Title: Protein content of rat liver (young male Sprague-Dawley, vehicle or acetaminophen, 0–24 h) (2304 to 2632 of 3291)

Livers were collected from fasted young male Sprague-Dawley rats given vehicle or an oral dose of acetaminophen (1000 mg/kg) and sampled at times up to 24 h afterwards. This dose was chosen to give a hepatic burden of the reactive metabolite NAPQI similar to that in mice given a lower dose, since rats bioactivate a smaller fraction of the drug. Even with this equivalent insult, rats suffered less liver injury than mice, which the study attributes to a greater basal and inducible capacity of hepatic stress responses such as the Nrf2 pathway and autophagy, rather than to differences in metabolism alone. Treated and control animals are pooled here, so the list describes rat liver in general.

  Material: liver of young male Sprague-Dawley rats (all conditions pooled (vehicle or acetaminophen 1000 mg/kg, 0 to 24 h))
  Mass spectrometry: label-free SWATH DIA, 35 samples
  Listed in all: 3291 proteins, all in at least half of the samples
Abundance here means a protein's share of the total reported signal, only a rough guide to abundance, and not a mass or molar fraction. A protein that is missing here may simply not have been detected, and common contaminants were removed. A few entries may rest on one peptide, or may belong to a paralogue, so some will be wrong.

gene name	abundance (ppm)	detected in
Gnl3l	49	27/35
Fmr1	49	34/35
Sult1e1	49	27/35
Rac2	49	32/35
Osbp	49	35/35
Alyref	49	31/35
Dcaf11	49	26/35
Ckb	49	33/35
Pcif1	49	27/35
Rhot1	49	32/35
Ago2	49	32/35
Ipo7	49	26/35
Vps11	49	25/35
Syk	49	18/35
Pum1	49	28/35
Clk2	48	34/35
Fyco1	48	26/35
Pcm1	48	35/35
Pls1	48	35/35
Irs1	48	31/35
Uhrf1bp1l	48	34/35
Puf60	48	29/35
Cyp2t1	48	34/35
Slc25a42	48	31/35
Snx1	48	29/35
C9	48	34/35
Tcirg1	48	27/35
Apoa2	48	35/35
Ilkap	48	29/35
Mrpl44	48	22/35
Map2k1	48	30/35
Adprh	48	22/35
G4	48	26/35
Mtor	48	31/35
Bzw1	48	35/35
Ggt5	47	34/35
Cbx3	47	25/35
Fndc3a	47	21/35
Slmap	47	27/35
Snx4	47	25/35
Dync1li2	47	33/35
M0R7I5	47	18/35
Pus7	47	30/35
Snrpd1	47	34/35
Adssl1	47	31/35
Ssr2	47	24/35
Cyp39a1	47	34/35
Acot7	47	35/35
Arap1	47	27/35
Nudt4	46	28/35
LOC685619	46	34/35
Samhd1	46	31/35
Sec23b	46	35/35
Taco1	46	34/35
Clic4	46	35/35
Hnrnpll	46	35/35
Nudt9	46	32/35
Nploc4	46	27/35
Ei24	46	23/35
Abcf2	46	34/35
Ascc3	46	30/35
Acp1	46	31/35
Plrg1	46	33/35
Iscu	46	30/35
Rab5if	46	30/35
LOC103690005	46	32/35
Zng1	46	31/35
Csrp1	46	27/35
Cul4a	46	28/35
Psme3	46	31/35
Impdh2	46	35/35
Rras	46	31/35
Tbc1d9b	46	29/35
Galt	46	33/35
Exoc2	46	32/35
Plcg2	46	28/35
Cd36	46	28/35
Inpp1	46	19/35
Acbd5	46	33/35
Pter	46	25/35
Pex16	46	34/35
Sult1c2a	45	25/35
Mrpl28	45	33/35
Cops7a	45	27/35
Smim26	45	28/35
Appbp2	45	29/35
Yme1l1	45	29/35
Arf5	45	28/35
Dpp7	45	34/35
Nop58	45	33/35
Pex19	45	27/35
Farp2	45	33/35
Prpf4	45	31/35
Atp5f1d	45	34/35
Clu	45	31/35
Crkl	45	32/35
Micu1	45	34/35
G3V9J1	45	30/35
Scrn2	44	29/35
Emc4	44	25/35
Hspa13	44	30/35
Septin4	44	34/35
Rabep2	44	27/35
Nmnat3	44	29/35
Ociad1	44	34/35
Ahcyl1	44	32/35
Hist1h2af	44	35/35
Dym	44	32/35
Cwc15	44	19/35
Cnp	44	34/35
Stxbp3	44	30/35
Dnajb1	44	35/35
Cops3	44	28/35
Tfdp1	44	20/35
Ebag9	44	35/35
Hykk	44	31/35
Mrpl11	44	32/35
Ppm1f	43	23/35
Gba	43	23/35
Rdh10	43	28/35
Cops5	43	35/35
Prxl2b	43	29/35
Ltn1	43	33/35
Atxn3	43	26/35
Dph5	43	26/35
Xpo7	43	23/35
Ppp6r3	43	32/35
Tmtc3	43	32/35
Ppwd1	43	23/35
Fus	43	34/35
Tagln	43	31/35
Slirp	43	33/35
Eloc	43	34/35
Slco1a4	43	33/35
Babam2	43	30/35
Ptbp3	42	29/35
Etnk2	42	22/35
Ctsz	42	35/35
Pdpr	42	28/35
Mrps27	42	31/35
Kif21a	42	25/35
Gpalpp1	42	27/35
Pip4k2b	42	26/35
Emc3	42	27/35
Eif3d	42	35/35
Sorl1	42	26/35
Tmed7	42	32/35
Apom	41	20/35
Dhrs7l1	41	31/35
Nup93	41	31/35
Alg2	41	33/35
Psmf1	41	35/35
Skiv2l	41	35/35
Aox3	41	25/35
Epb41l1	41	28/35
Lgals1	41	26/35
Slc30a5	41	23/35
Senp2	41	26/35
Vti1a	41	31/35
Ptpn23	41	24/35
Recql	41	22/35
Fn3krp	41	32/35
Vamp8	41	33/35
Lgmn	41	30/35
Rbmx	40	33/35
Dctn4	40	23/35
Btf3l4	40	27/35
Armh3	40	30/35
Mpc1	40	33/35
Mrpl49	40	28/35
H1-5	40	26/35
Vps26b	40	32/35
Met	40	27/35
Ncstn	40	32/35
Prmt5	40	26/35
Pde12	40	31/35
Timm10	40	33/35
Lzic	40	24/35
Pkp4	40	18/35
Dnah17	40	30/35
Aup1	40	28/35
Sec62	40	35/35
Pdcd10	40	23/35
Trappc8	40	33/35
Bola1	40	30/35
Ero1a	40	27/35
Xrcc5	39	31/35
Clasp2	39	27/35
Crat	39	31/35
Iba57	39	34/35
Tubgcp2	39	27/35
Osgin1	39	28/35
Rbm19	39	31/35
Sec16b	39	35/35
Tmem11	39	35/35
Clint1	39	24/35
Hmgn2	39	35/35
Tln2	39	31/35
Psmd14	39	34/35
Nme3	39	34/35
Mtch1	39	31/35
Txlna	39	26/35
Ube2m	39	22/35
Ebp	39	30/35
Slc31a1	38	27/35
Rnmt	38	26/35
Drg2	38	31/35
Anpep	38	35/35
Hsd17b2	38	24/35
Arhgef18	38	20/35
Myef2	38	30/35
Gna13	38	28/35
Ubp1	38	31/35
Cd14	38	26/35
Pdlim5	38	35/35
Supv3l1	38	28/35
Cyfip1	38	32/35
Smarcc2	38	32/35
Ppp1ca	38	28/35
Pex5	38	30/35
Metap1	38	33/35
Ndufb1	38	27/35
Sparc	38	27/35
Enpp3	38	34/35
LOC688286	38	29/35
Prp4k	38	31/35
Asgr2	37	30/35
Ndufaf1	37	31/35
Ppp2r5e	37	20/35
Dao	37	34/35
Gripap1	37	32/35
Irgm	37	28/35
LOC108348065	37	26/35
Actr1a	37	33/35
Scrn3	37	27/35
Rabggtb	37	26/35
Htatip2	37	23/35
Fip1l1	37	34/35
Mrpl46	37	31/35
Evl	37	29/35
Epn1	37	34/35
Sf3a3	37	35/35
Arfgef1	37	30/35
Cpsf3	36	31/35
Tcea1	36	29/35
Xpot	36	21/35
Ldlr	36	27/35
Cd9	36	22/35
Lypla2	36	28/35
Golga3	36	25/35
Dap3	36	31/35
Kpna1	36	32/35
Larp4b	36	27/35
Col1a2	36	33/35
Serpinb6b	36	28/35
Comtd1	36	32/35
Uba2	36	25/35
Acap2	36	19/35
Stab1	36	28/35
Uap1	36	31/35
Eml4	35	29/35
Dmac1	35	21/35
Mrps14	35	24/35
Siae	35	27/35
Sptb	35	28/35
Grb14	35	30/35
Ptgs1	35	20/35
Psph	35	30/35
Aip	35	34/35
Slc22a1	35	26/35
Sec11a	35	35/35
Ppp1r7	35	34/35
Gjb1	35	32/35
Wasl	35	27/35
Mcm2	35	20/35
Snu13	35	31/35
Arpc1a	35	32/35
Pygb	35	25/35
Smpdl3a	35	33/35
Hmgb3	35	32/35
Timm22	35	24/35
Gmps	35	31/35
Surf6	35	25/35
Rab8a	35	22/35
Farsa	34	31/35
Rad50	34	28/35
Cdk18	34	24/35
Nfia	34	35/35
Ndufaf2	34	29/35
Pgp	34	28/35
Ptpn6	34	25/35
Plxnb2	34	35/35
Pafah1b2	34	35/35
Stom	34	28/35
Rxra	34	24/35
Prune1	34	32/35
Gfer	34	34/35
Ptpmt1	34	25/35
Niban2	34	25/35
Adtrp	34	35/35
Acin1	34	27/35
Dennd4c	34	24/35
Paxbp1	34	22/35
Dnajc21	34	24/35
Capns1	34	29/35
Tmx1	34	24/35
Lamtor3	34	35/35
Igg-2a	33	23/35
Mcat	33	29/35
Arfgap3	33	35/35
Memo1	33	29/35
Slc67a1	33	26/35
Cyp4f17	33	29/35
Pcmt1	33	32/35
Flii	33	25/35
Ca14	33	26/35
Sugt1	33	31/35
Rras2	33	29/35
Vamp3/Vamp2/Vamp1	33	30/35
Usp9x	33	31/35
Esrp2	33	27/35
Sqle	33	34/35
Prmt1	33	24/35
Serpind1	33	27/35
Erap1	33	35/35
Nubpl	33	29/35
Mcrip1	33	28/35
Akap1	33	30/35
Mrps9	33	30/35